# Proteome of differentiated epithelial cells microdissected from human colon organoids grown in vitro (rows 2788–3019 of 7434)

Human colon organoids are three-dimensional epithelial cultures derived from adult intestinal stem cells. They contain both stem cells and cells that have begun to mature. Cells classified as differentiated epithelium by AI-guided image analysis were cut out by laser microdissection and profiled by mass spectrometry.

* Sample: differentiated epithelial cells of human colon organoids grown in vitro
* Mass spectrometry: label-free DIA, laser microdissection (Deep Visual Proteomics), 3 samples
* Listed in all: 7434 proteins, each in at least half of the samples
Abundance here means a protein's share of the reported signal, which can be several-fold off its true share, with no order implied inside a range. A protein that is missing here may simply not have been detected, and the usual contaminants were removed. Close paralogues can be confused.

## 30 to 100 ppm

| Gene | Accession | Protein name |
| --- | --- | --- |
| AARS2 | Q5JTZ9 | Alanine--tRNA ligase, mitochondrial |
| AARSD1 | Q9BTE6 | Alanyl-tRNA editing protein Aarsd1 |
| ABCC1 | P33527 | Multidrug resistance-associated protein 1 |
| ADNP | Q9H2P0 | Activity-dependent neuroprotector homeobox protein |
| AFG2A | Q8NB90 | ATPase family gene 2 protein homolog A |
| AGA | P20933 | N(4)-(beta-N-acetylglucosaminyl)-L-asparaginase |
| AKAP7 | O43687 | A-kinase anchor protein 7 isoforms alpha and beta |
| AKAP8 | O43823 | A-kinase anchor protein 8 |
| AKAP9 | Q99996 | A-kinase anchor protein 9 |
| AKR1C2 | P52895 | Aldo-keto reductase family 1 member C2 |
| ALKBH5 | Q6P6C2 | RNA demethylase ALKBH5 |
| ANO10 | Q9NW15 | Anoctamin-10 |
| ARHGAP12 | Q8IWW6 | Rho GTPase-activating protein 12 |
| ARHGAP29 | Q52LW3 | Rho GTPase-activating protein 29 |
| ARID1A | O14497 | AT-rich interactive domain-containing protein 1A |
| ARMC10 | Q8N2F6 | Armadillo repeat-containing protein 10 |
| ASF1A | Q9Y294 | Histone chaperone ASF1A |
| ASH2L | Q9UBL3 | Set1/Ash2 histone methyltransferase complex subunit ASH2 |
| ATG3 | Q9NT62 | Ubiquitin-like-conjugating enzyme ATG3 |
| ATL2 | Q8NHH9 | Atlastin-2 |
| ATP2A3 | Q93084 | Sarcoplasmic/endoplasmic reticulum calcium ATPase 3 |
| B4GALT1 | P15291 | Beta-1,4-galactosyltransferase 1 |
| BET1L | Q9NYM9 | BET1-like protein |
| BLOC1S3 | Q6QNY0 | Biogenesis of lysosome-related organelles complex 1 subunit 3 |
| BNIP3 | Q12983 | BCL2/adenovirus E1B 19 kDa protein-interacting protein 3 |
| BOP1 | Q14137 | Ribosome biogenesis protein BOP1 |
| CAMSAP3 | Q9P1Y5 | Calmodulin-regulated spectrin-associated protein 3 |
| CARMIL2 | Q6F5E8 | Capping protein, Arp2/3 and myosin-I linker protein 2 |
| CASP7 | P55210 | Caspase-7 |
| CBFB | Q13951 | Core-binding factor subunit beta |
| CCDC51 | Q96ER9 | Mitochondrial potassium channel |
| CCNK | O75909 | Cyclin-K |
| CDK9 | P50750 | Cyclin-dependent kinase 9 |
| CDX2 | Q99626 | Homeobox protein CDX-2 |
| CHCHD6 | Q9BRQ6 | MICOS complex subunit MIC25 |
| CHP1 | Q99653 | Calcineurin B homologous protein 1 |
| CHTOP | Q9Y3Y2 | Chromatin target of PRMT1 protein |
| CISD1 | Q9NZ45 | CDGSH iron-sulfur domain-containing protein 1 |
| CNOT9 | Q92600 | CCR4-NOT transcription complex subunit 9 |
| COA6 | Q5JTJ3 | Cytochrome c oxidase assembly factor 6 homolog |
| COPG2 | Q9UBF2 | Coatomer subunit gamma-2 |
| COQ8A | Q8NI60 | Atypical kinase COQ8A, mitochondrial |
| CPPED1 | Q9BRF8 | Serine/threonine-protein phosphatase CPPED1 |
| CPSF2 | Q9P2I0 | Cleavage and polyadenylation specificity factor subunit 2 |
| CRNN | Q9UBG3 | Cornulin |
| CSNK2A2 | P19784 | Casein kinase II subunit alpha' |
| CTNNBL1 | Q8WYA6 | Beta-catenin-like protein 1 |
| CUL4A | Q13619 | Cullin-4A |
| CUL5 | Q93034 | Cullin-5 |
| CYB5R1 | Q9UHQ9 | NADH-cytochrome b5 reductase 1 |
| DAG1 | Q14118 | Dystroglycan 1 |
| DAPK3 | O43293 | Death-associated protein kinase 3 |
| DARS2 | Q6PI48 | Aspartate--tRNA ligase, mitochondrial |
| DFFA | O00273 | DNA fragmentation factor subunit alpha |
| DHX36 | Q9H2U1 | ATP-dependent DNA/RNA helicase DHX36 |
| DNAJC13 | O75165 | DnaJ homolog subfamily C member 13 |
| DNAJC19 | Q96DA6 | Mitochondrial import inner membrane translocase subunit TIM14 |
| DPEP1 | P16444 | Dipeptidase 1 |
| DPYSL4 | O14531 | Dihydropyrimidinase-related protein 4 |
| DUSP3 | P51452 | Dual specificity protein phosphatase 3 |
| DUXB | A0A1W2PPF3 | Double homeobox protein B |
| EEFSEC | P57772 | Selenocysteine-specific elongation factor |
| EGFR | P00533 | Epidermal growth factor receptor |
| ELMO3 | Q96BJ8 | Engulfment and cell motility protein 3 |
| ELP1 | O95163 | Elongator complex protein 1 |
| EMILIN1 | Q9Y6C2 | EMILIN-1 |
| ERAP1 | Q9NZ08 | Endoplasmic reticulum aminopeptidase 1 |
| EXOC5 | O00471 | Exocyst complex component 5 |
| EXOC7 | Q9UPT5 | Exocyst complex component 7 |
| EXOSC10 | Q01780 | Exosome complex component 10 |
| EXOSC2 | Q13868 | Exosome complex component RRP4 |
| EXOSC3 | Q9NQT5 | Exosome complex component RRP40 |
| EXOSC4 | Q9NPD3 | Exosome complex component RRP41 |
| FA2H | Q7L5A8 | Fatty acid 2-hydroxylase |
| FABP2 | P12104 | Fatty acid-binding protein, intestinal |
| FAM210A | Q96ND0 | Protein FAM210A |
| FMR1 | Q06787 | Fragile X messenger ribonucleoprotein 1 |
| FOXK1 | P85037 | Forkhead box protein K1 |
| FRYL | O94915 | Protein furry homolog-like |
| FSCN1 | Q16658 | Fascin |
| GABARAPL2 | P60520 | Gamma-aminobutyric acid receptor-associated protein-like 2 |
| GADD45GIP1 | Q8TAE8 | Large ribosomal subunit protein mL64 |
| GALNT5 | Q7Z7M9 | Polypeptide N-acetylgalactosaminyltransferase 5 |
| GALT | P07902 | Galactose-1-phosphate uridylyltransferase |
| GLTP | Q9NZD2 | Glycolipid transfer protein |
| GOLGA5 | Q8TBA6 | Golgin subfamily A member 5 |
| GPAA1 | O43292 | GPI-anchor transamidase component GPAA1 |
| GPKOW | Q92917 | G-patch domain and KOW motifs-containing protein |
| GPT | P24298 | Alanine aminotransferase 1 |
| GSK3B | P49841 | Glycogen synthase kinase-3 beta |
| GTF2B | Q00403 | Transcription initiation factor IIB |
| HACD2 | Q6Y1H2 | Very-long-chain (3R)-3-hydroxyacyl-CoA dehydratase 2 |
| HAGH | Q16775 | Hydroxyacylglutathione hydrolase, mitochondrial |
| HARS2 | P49590 | Histidine--tRNA ligase, mitochondrial |
| HEATR5A | Q86XA9 | HEAT repeat-containing protein 5A |
| HECW2 | Q9P2P5 | E3 ubiquitin-protein ligase HECW2 |
| HID1 | Q8IV36 | Protein HID1 |
| HIP1R | O75146 | Huntingtin-interacting protein 1-related protein |
| HMBS | P08397 | Porphobilinogen deaminase |
| HPDL | Q96IR7 | 4-hydroxyphenylpyruvate dioxygenase-like protein |
| HSBP1 | O75506 | Heat shock factor-binding protein 1 |
| HTT | P42858 | Huntingtin |
| IAH1 | Q2TAA2 | Isoamyl acetate-hydrolyzing esterase 1 homolog |
| IRAK4 | Q9NWZ3 | Interleukin-1 receptor-associated kinase 4 |
| ITPA | Q9BY32 | Inosine triphosphate pyrophosphatase |
| IWS1 | Q96ST2 | Protein IWS1 homolog |
| KDM5C | P41229 | Lysine-specific demethylase 5C |
| KIAA1671 | Q9BY89 | Uncharacterized protein KIAA1671 |
| KNOP1 | Q1ED39 | Lysine-rich nucleolar protein 1 |
| KPNA6 | O60684 | Importin subunit alpha-7 |
| LAMP2 | P13473 | Lysosome-associated membrane glycoprotein 2 |
| LNPEP | Q9UIQ6 | Leucyl-cystinyl aminopeptidase |
| LPCAT4 | Q643R3 | Lysophospholipid acyltransferase LPCAT4 |
| LZTFL1 | Q9NQ48 | Leucine zipper transcription factor-like protein 1 |
| MAD2L1 | Q13257 | Mitotic spindle assembly checkpoint protein MAD2A |
| MECR | Q9BV79 | Enoyl-[acyl-carrier-protein] reductase, mitochondrial |
| MEPCE | Q7L2J0 | 7SK snRNA methylphosphate capping enzyme |
| MIPEP | Q99797 | Mitochondrial intermediate peptidase |
| MPC2 | O95563 | Mitochondrial pyruvate carrier 2 |
| MPRIP | Q6WCQ1 | Myosin phosphatase Rho-interacting protein |
| MRC1 | P22897 | Macrophage mannose receptor 1 |
| MRI1 | Q9BV20 | Methylthioribose-1-phosphate isomerase |
| MRPL28 | Q13084 | Large ribosomal subunit protein bL28m |
| MRPS30 | Q9NP92 | Large ribosomal subunit protein mL65 |
| MYL1 | P05976 | Myosin light chain 1/3, skeletal muscle isoform |
| NAA25 | Q14CX7 | N-alpha-acetyltransferase 25, NatB auxiliary subunit |
| NADK2 | Q4G0N4 | NAD kinase 2, mitochondrial |
| NAE1 | Q13564 | NEDD8-activating enzyme E1 regulatory subunit |
| NAT1 | P18440 | Arylamine N-acetyltransferase 1 |
| NCOR2 | Q9Y618 | Nuclear receptor corepressor 2 |
| NDUFB7 | P17568 | NADH dehydrogenase [ubiquinone] 1 beta subcomplex subunit 7 |
| NEBL | O76041 | Nebulette |
| NEMF | O60524 | Ribosome quality control complex subunit NEMF |
| NEU2 | Q9Y3R4 | Sialidase-2 |
| NFKB2 | Q00653 | Nuclear factor NF-kappa-B p100 subunit |
| NFU1 | Q9UMS0 | NFU1 iron-sulfur cluster scaffold homolog, mitochondrial |
| NOL4L | Q96MY1 | Nucleolar protein 4-like |
| NOSIP | Q9Y314 | Nitric oxide synthase-interacting protein |
| NPM3 | O75607 | Nucleoplasmin-3 |
| NR2F6 | P10588 | Nuclear receptor subfamily 2 group F member 6 |
| NT5C2 | P49902 | Cytosolic purine 5'-nucleotidase |
| NT5DC2 | Q9H857 | 5'-nucleotidase domain-containing protein 2 |
| NTPCR | Q9BSD7 | Cancer-related nucleoside-triphosphatase |
| NUDT4 | Q9NZJ9 | Diphosphoinositol polyphosphate phosphohydrolase 2 |
| NXF1 | Q9UBU9 | Nuclear RNA export factor 1 |
| OCIAD2 | Q56VL3 | OCIA domain-containing protein 2 |
| OCRL | Q01968 | Inositol polyphosphate 5-phosphatase OCRL |
| OSBPL8 | Q9BZF1 | Oxysterol-binding protein-related protein 8 |
| PABPC3 | Q9H361 | Polyadenylate-binding protein 3 |
| PAWR | Q96IZ0 | PRKC apoptosis WT1 regulator protein |
| PDCL3 | Q9H2J4 | Phosducin-like protein 3 |
| PDLIM3 | Q53GG5 | PDZ and LIM domain protein 3 |
| PHF6 | Q8IWS0 | PHD finger protein 6 |
| PIKFYVE | Q9Y2I7 | 1-phosphatidylinositol 3-phosphate 5-kinase |
| PLCD3 | Q8N3E9 | 1-phosphatidylinositol 4,5-bisphosphate phosphodiesterase delta-3 |
| PML | P29590 | Protein PML |
| PNPO | Q9NVS9 | Pyridoxine-5'-phosphate oxidase |
| POLR2C | P19387 | DNA-directed RNA polymerase II subunit RPB3 |
| POLR2D | O15514 | DNA-directed RNA polymerase II subunit RPB4 |
| POLR2E | P19388 | DNA-directed RNA polymerases I, II, and III subunit RPABC1 |
| PPHLN1 | Q8NEY8 | Periphilin-1 |
| PPIL3 | Q9H2H8 | Peptidyl-prolyl cis-trans isomerase-like 3 |
| PPP1R10 | Q96QC0 | Serine/threonine-protein phosphatase 1 regulatory subunit 10 |
| PPP1R13L | Q8WUF5 | RelA-associated inhibitor |
| PPP1R14B | Q96C90 | Protein phosphatase 1 regulatory subunit 14B |
| PPP1R8 | Q12972 | Nuclear inhibitor of protein phosphatase 1 |
| PPP4R3A | Q6IN85 | Serine/threonine-protein phosphatase 4 regulatory subunit 3A |
| PPP5C | P53041 | Serine/threonine-protein phosphatase 5 |
| PPP6C | O00743 | Serine/threonine-protein phosphatase 6 catalytic subunit |
| PPP6R3 | Q5H9R7 | Serine/threonine-protein phosphatase 6 regulatory subunit 3 |
| PRC1 | O43663 | Protein regulator of cytokinesis 1 |
| PRKCD | Q05655 | Protein kinase C delta type |
| PRTFDC1 | Q9NRG1 | Phosphoribosyltransferase domain-containing protein 1 |
| PSMG2 | Q969U7 | Proteasome assembly chaperone 2 |
| PTP4A2 | Q12974 | Protein tyrosine phosphatase type IVA 2 |
| PTPA | Q15257 | Serine/threonine-protein phosphatase 2A activator |
| PTPN1 | P18031 | Tyrosine-protein phosphatase non-receptor type 1 |
| PTPN6 | P29350 | Tyrosine-protein phosphatase non-receptor type 6 |
| PUDP | Q08623 | Pseudouridine-5'-phosphatase |
| PUS1 | Q9Y606 | Pseudouridylate synthase 1 homolog |
| RAB4A | P20338 | Ras-related protein Rab-4A |
| RAP1GDS1 | P52306 | Rap1 GTPase-GDP dissociation stimulator 1 |
| RBM42 | Q9BTD8 | RNA-binding protein 42 |
| REXO2 | Q9Y3B8 | Oligoribonuclease, mitochondrial |
| RHPN2 | Q8IUC4 | Rhophilin-2 |
| RIC1 | Q4ADV7 | Guanine nucleotide exchange factor subunit RIC1 |
| RNF185 | Q96GF1 | E3 ubiquitin-protein ligase RNF185 |
| RNF20 | Q5VTR2 | E3 ubiquitin-protein ligase BRE1A |
| RNF213 | Q63HN8 | E3 ubiquitin-protein ligase RNF213 |
| RPL37A | P61513 | Large ribosomal subunit protein eL43 |
| RPL39/RPL39P5 | P62891 | Large ribosomal subunit protein eL39 |
| RRP1 | P56182 | Ribosomal RNA processing protein 1 homolog A |
| RTCA | O00442 | RNA 3'-terminal phosphate cyclase |
| RUFY1 | Q96T51 | RUN and FYVE domain-containing protein 1 |
| SCAF4 | O95104 | SR-related and CTD-associated factor 4 |
| SDHD | O14521 | Succinate dehydrogenase [ubiquinone] cytochrome b small subunit, mitochondrial |
| SEC13 | P55735 | Protein SEC13 homolog |
| SEC24D | O94855 | Protein transport protein Sec24D |
| SETD2 | Q9BYW2 | Histone-lysine N-methyltransferase SETD2 |
| SMCHD1 | A6NHR9 | Structural maintenance of chromosomes flexible hinge domain-containing protein 1 |
| SORT1 | Q99523 | Sortilin |
| SRPK1 | Q96SB4 | SRSF protein kinase 1 |
| STRBP | Q96SI9 | Spermatid perinuclear RNA-binding protein |
| SUPV3L1 | Q8IYB8 | ATP-dependent RNA helicase SUPV3L1, mitochondrial |
| SWAP70 | Q9UH65 | Switch-associated protein 70 |
| TAF15 | Q92804 | TATA-binding protein-associated factor 2N |
| TAF7 | Q15545 | Transcription initiation factor TFIID subunit 7 |
| TAPBPL | Q9BX59 | Tapasin-related protein |
| TBL2 | Q9Y4P3 | Transducin beta-like protein 2 |
| TEP1 | Q99973 | Telomerase protein component 1 |
| THOP1 | P52888 | Thimet oligopeptidase |
| TMED1 | Q13445 | Transmembrane emp24 domain-containing protein 1 |
| TMEM30A | Q9NV96 | Cell cycle control protein 50A |
| TMUB1 | Q9BVT8 | Transmembrane and ubiquitin-like domain-containing protein 1 |
| TRAPPC4 | Q9Y296 | Trafficking protein particle complex subunit 4 |
| TRIP6 | Q15654 | Thyroid receptor-interacting protein 6 |
| TYMP | P19971 | Thymidine phosphorylase |
| UACA | Q9BZF9 | Uveal autoantigen with coiled-coil domains and ankyrin repeats |
| UBAC2 | Q8NBM4 | Ubiquitin-associated domain-containing protein 2 |
| UBE2E3 | Q969T4 | Ubiquitin-conjugating enzyme E2 E3 |
| UBE4A | Q14139 | Ubiquitin conjugation factor E4 A |
| UQCR10 | Q9UDW1 | Cytochrome b-c1 complex subunit 9 |
| USP15 | Q9Y4E8 | Ubiquitin carboxyl-terminal hydrolase 15 |
| USP24 | Q9UPU5 | Ubiquitin carboxyl-terminal hydrolase 24 |
| USP8 | P40818 | Ubiquitin carboxyl-terminal hydrolase 8 |
| UTP3 | Q9NQZ2 | Something about silencing protein 10 |
| WDR45B | Q5MNZ6 | WD repeat domain phosphoinositide-interacting protein 3 |
| XPC | Q01831 | DNA repair protein complementing XP-C cells |
| YIPF3 | Q9GZM5 | Protein YIPF3 |
| ZMAT2 | Q96NC0 | Zinc finger matrin-type protein 2 |
| ZNF598 | Q86UK7 | E3 ubiquitin-protein ligase ZNF598 |
| ZNRD2 | O60232 | Protein ZNRD2 |